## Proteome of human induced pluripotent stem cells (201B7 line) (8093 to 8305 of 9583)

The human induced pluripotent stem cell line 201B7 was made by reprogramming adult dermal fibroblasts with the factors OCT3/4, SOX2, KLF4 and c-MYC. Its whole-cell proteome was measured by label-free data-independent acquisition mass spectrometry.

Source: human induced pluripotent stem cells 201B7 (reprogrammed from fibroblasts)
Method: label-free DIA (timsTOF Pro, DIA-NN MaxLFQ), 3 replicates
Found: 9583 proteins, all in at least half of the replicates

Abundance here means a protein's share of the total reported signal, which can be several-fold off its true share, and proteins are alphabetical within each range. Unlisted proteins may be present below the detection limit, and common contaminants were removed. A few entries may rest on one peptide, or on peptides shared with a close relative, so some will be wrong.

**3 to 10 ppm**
ABHD13 [Q7L211]
ABHD17C [Q6PCB6]
ABTB3 [A6QL63]
ACOT4 [Q8N9L9]
ACSM6 [Q6P461]
ACVR2A [P27037]
AKAP11 [Q9UKA4]
AKTIP [Q9H8T0]
ALPK1 [Q96QP1]
AMDHD2 [Q9Y303]
ANGPTL2 [Q9UKU9]
AP5S1 [Q9NUS5]
AP5Z1 [O43299]
APH1B [Q8WW43]
APPBP2 [Q92624]
ARHGAP31 [Q2M1Z3]
ARHGAP39 [Q9C0H5]
ASPHD2 [Q6ICH7]
ATG14 [Q6ZNE5]
B3GNT7 [Q8NFL0]
BAHCC1 [Q9P281]
BDP1 [A6H8Y1]
BMI1 [P35226]
C18orf32 [Q8TCD1]
C2CD3 [Q4AC94]
C5orf24 [Q7Z6I8]
CADM3 [Q8N126]
CAMK4 [Q16566]
CAMKK1 [Q8N5S9]
CARD8 [Q9Y2G2]
CCDC152 [Q4G0S7]
CDAN1 [Q8IWY9]
CDC42EP3 [Q9UKI2]
CENPW [Q5EE01]
CEP57 [Q86XR8]
CEP63 [Q96MT8]
CFAP410 [O43822]
CHFR [Q96EP1]
CHL1 [O00533]
CIAO3 [Q9H6Q4]
CLDN10 [P78369]
CMTM6 [Q9NX76]
CMTR2 [Q8IYT2]
COL19A1 [Q14993]
COL4A1 [P02462]
DAP [P51397]
DCAF12L1 [Q5VU92]
DCAF17 [Q5H9S7]
DEAF1 [O75398]
DGKA [P23743]
DGKE [P52429]
DOCK9 [Q9BZ29]
DRAXIN [Q8NBI3]
DUSP22 [Q9NRW4]
DXO [O77932]
EFR3B [Q9Y2G0]
EGFR [P00533]
EPB41L1 [Q9H4G0]
ESPN [B1AK53]
EYA3 [Q99504]
FAM204A [Q9H8W3]
FAM227B [Q96M60]
FCHO1 [O14526]
FEM1A [Q9BSK4]
FIGNL2 [A6NMB9]
FILIP1 [Q7Z7B0]
FIRRM [Q9NSG2]
FRRS1 [Q6ZNA5]
FSTL5 [Q8N475]
FZD6 [O60353]
GABRQ [Q9UN88]
GALNT14 [Q96FL9]
GATD1 [Q8NB37]
GIT2 [Q14161]
GLYCTK [Q8IVS8]
GNPDA2 [Q8TDQ7]
GORAB [Q5T7V8]
GPR176 [Q14439]
GRAMD2B [Q96HH9]
H2BW1 [Q7Z2G1]
HCN4 [Q9Y3Q4]
HS6ST2 [Q96MM7]
ICAM1 [P05362]
IFT70A [Q86WT1]
IGDCC3 [Q8IVU1]
IL27RA [Q6UWB1]
INTU [Q9ULD6]
IRF7 [Q92985]
ITGB3BP [Q13352]
KAT6B [Q8WYB5]
KATNIP [O60303]
KAZN [Q674X7]
KBTBD6 [Q86V97]
KCTD2 [Q14681]
KCTD8 [Q6ZWB6]
KLHDC8B [Q8IXV7]
KLHL20 [Q9Y2M5]
KRCC1 [Q9NPI7]
KREMEN2 [Q8NCW0]
KYNU [Q16719]
LAMA3 [Q16787]
LCT [P09848]
LIG4 [P49917]
LIN52 [Q52LA3]
LIPT1 [Q9Y234]
LMO7 [Q8WWI1]
LRR1 [Q96L50]
LRRC8E [Q6NSJ5]
LSM11 [P83369]
LYSMD2 [Q8IV50]
MAP2K5 [Q13163]
MAP3K1 [Q13233]
MAP3K11 [Q16584]
MDM4 [O15151]
METAP1D [Q6UB28]
METTL22 [Q9BUU2]
MEX3B [Q6ZN04]
MICB [Q29980]
MMAA [Q8IVH4]
MON1A [Q86VX9]
MPHOSPH9 [Q99550]
MROH1 [Q8NDA8]
MYCN [P04198]
NAP1L5 [Q96NT1]
NELL1 [Q92832]
NFATC3 [Q12968]
NKIRAS1 [Q9NYS0]
NLGN2 [Q8NFZ4]
NOVA1 [P51513]
ORMDL2 [Q53FV1]
PAQR7 [Q86WK9]
PDE3B [Q13370]
PELI2 [Q9HAT8]
PEX7 [O00628]
PIGN [O95427]
PIGX [Q8TBF5]
PLA2G3 [Q9NZ20]
PLA2G6 [O60733]
PLEKHG4 [Q58EX7]
PNMA3 [Q9UL41]
POGK [Q9P215]
PPP1R13B [Q96KQ4]
PPP2R3B [Q9Y5P8]
PPP2R5C [Q13362]
PRKCG [P05129]
PRND [Q9UKY0]
PVALB [P20472]
RAB40C [Q96S21]
RASGRP2 [Q7LDG7]
RET [P07949]
RFTN1 [Q14699]
RFXANK [O14593]
RGPD8 [O14715]
RIMBP2 [O15034]
RNF11 [Q9Y3C5]
RP1L1 [Q8IWN7]
RPS6KA2 [Q15349]
RTEL1 [Q9NZ71]
RTL8A [Q9BWD3]
RUNX1T1 [Q06455]
SARG [Q9BW04]
SARM1 [Q6SZW1]
SAYSD1 [Q9NPB0]
SBK1 [Q52WX2]
SC5D [O75845]
SDCCAG8 [Q86SQ7]
SDF2 [Q99470]
SDHAF2 [Q9NX18]
SFMBT1 [Q9UHJ3]
SH2D5 [Q6ZV89]
SLC12A6 [Q9UHW9]
SLC26A6 [Q9BXS9]
SLC9A7 [Q96T83]
SNRNP25 [Q9BV90]
SNRNP35 [Q16560]
SNRNP48 [Q6IEG0]
SNX21 [Q969T3]
SOD3 [P08294]
SPPL3 [Q8TCT6]
SPTB [P11277]
STIMATE [Q86TL2]
STK16 [O75716]
STON1 [Q9Y6Q2]
SYNE4 [Q8N205]
SYNJ1 [O43426]
TAPT1 [Q6NXT6]
TEX2 [Q8IWB9]
TMEM102 [Q8N9M5]
TMEM161B [Q8NDZ6]
TOPORS [Q9NS56]
TPCN1 [Q9ULQ1]
TRMT12 [Q53H54]
TROAP [Q12815]
TSHR [P16473]
TUB [P50607]
UBASH3B [Q8TF42]
USP3 [Q9Y6I4]
WDR53 [Q7Z5U6]
YY1AP1 [Q9H869]
ZBTB11 [O95625]
ZBTB2 [Q8N680]
ZFP62 [Q8NB50]
ZNF100 [Q8IYN0]
ZNF253 [O75346]
ZNF286A [Q9HBT8]
ZNF397 [Q8NF99]
ZNF564 [Q8TBZ8]
ZNF567 [Q8N184]
ZNF613 [Q6PF04]
ZNF689 [Q96CS4]
ZNF696 [Q9H7X3]
ZNF865 [P0CJ78]
ZSCAN25 [Q6NSZ9]